== Rattus norvegicus Tyrosine-protein phosphatase non-receptor type 6 (Ptpn6) ==

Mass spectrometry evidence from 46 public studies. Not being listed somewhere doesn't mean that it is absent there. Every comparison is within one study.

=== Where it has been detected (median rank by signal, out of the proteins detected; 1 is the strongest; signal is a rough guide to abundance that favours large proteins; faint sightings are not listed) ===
- NR8383 macrophages — #49 of 1300 (1 study)
- NR8383 cells — #210 of 3700 (2 studies, 96 to 330)
- thymus — #230 of 3800 (1 study)
- spleen — #320 of 2600 (1 study)
- prostate — #840 of 3900 (1 study)
- bronchoalveolar lavage fluid — #490 of 1100 (1 study)
- neurointermediate lobe of pituitary — #1300 of 7400 (2 studies, 1300 to 1400)
- colon — #700 of 1800 (1 study)
- skin — #490 of 780 (1 study)
- lung — #1300 of 5100 (3 studies, 1000 to 1400)
- INS-1E cells — #1800 of 6300 (2 studies, 1300 to 2300)
- submandibular gland — #1700 of 4700 (1 study)
- liver — #1500 of 3500 (9 studies, middle half 1300 to 1800)
- kidney — #1800 of 5100 (5 studies, 1500 to 2200)
- INS-1 cells — #1800 of 5000 (1 study)
- heart — #1900 of 5200 (2 studies, 1000 to 2800)
- biotube graft — #1100 of 1600 (1 study)
- INS-1 832/13 cells — #1600 of 3200 (1 study)
- PC12 cells — #1700 of 3600 (3 studies, 1100 to 2500)
- skeletal muscle — #1700 of 3400 (1 study)
- kidney tubules — #2600 of 5900 (1 study)
- left atrium — #2600 of 5600 (1 study)
- right atrium — #2700 of 5700 (1 study)
- glomerulus — #2800 of 6200 (1 study)
- spinal cord — #2900 of 6200 (3 studies, 2100 to 3400)
- right ventricle — #2700 of 5300 (1 study)
- left ventricle — #2800 of 5400 (1 study)
- cultured neuronal cells — #3100 of 6300 (1 study)
- hippocampus — #3400 of 7300 (2 studies, 2800 to 4100)
- heart primordium — #5000 of 7200 (1 study)

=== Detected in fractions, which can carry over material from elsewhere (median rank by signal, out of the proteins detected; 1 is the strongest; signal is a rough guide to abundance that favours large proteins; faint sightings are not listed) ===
- NR8383 cells, culture medium — #220 of 780 (1 study)
- INS-1E cells, cytoplasm — #950 of 6800 (1 study)

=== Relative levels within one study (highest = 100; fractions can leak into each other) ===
- spleen 100, lung 20, liver 10, kidney 9, down to testis 3
- lung 100, skeletal muscle 86, kidney 54, testis 12
- fractions of INS-1E cells: cytoplasm 100, whole 26, membranes 2, nucleus 2

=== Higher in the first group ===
- angiotumoroid (tumor cells plus microvascular fragments) vs tumor cell spheroid, in angiotumoroids of primary rat breast tumor cells co-cultured with adipose-derived microvascular fragments in low-attachment culture vs spheroids of primary rat breast tumor cells grown in low-attachment culture: quantified only in Angiotumoroid (n=4)
- hypoxia-ischemia with placebo vs sham surgery, in right brain hemisphere of postnatal day 7 Wistar rat pups: 15× (n=12)
- MCAO with 7 days reperfusion vs sham, in right cerebral cortex of adult rats: 2× (n=4)
- MCAO with 14 days reperfusion vs sham, in right cerebral cortex of adult rats: 2× (n=4)
- NHE6 knockout vs wild type, in hippocampus of young (1.5-month-old) male rats: 1.5× (n=7)
- NHE6 knockout vs wild type, in hippocampus of 8.5-month-old male rats: 2.2× (n=7)
- spinal cord injury vs sham-operated control, in T10 spinal cord tissue of adult female rats: 4.5× (n=3)

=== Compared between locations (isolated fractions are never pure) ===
- defect callus with scaffold vs contralateral bone, diabetic rats, 21 days, in femoral bone tissue of rats: 1.6× lower (n=4)
- cytoplasm vs total lysate, in Rattus norvegicus INS-1E cells: 2.8× higher (n=3)
- membrane fraction vs total lysate, in Rattus norvegicus INS-1E cells: 13× lower (n=3)
- nucleus vs total lysate, in Rattus norvegicus INS-1E cells: 14× lower (n=3)
- kidney vs lung, in Rattus norvegicus: 2× lower (n=8, technical repeats)
- lung vs kidney, in Rattus norvegicus: 1.7× higher (n=4)
- leg muscle vs kidney, in Rattus norvegicus: 1.6× higher (n=4)
- testis vs kidney, in Rattus norvegicus: 4.5× lower (n=4)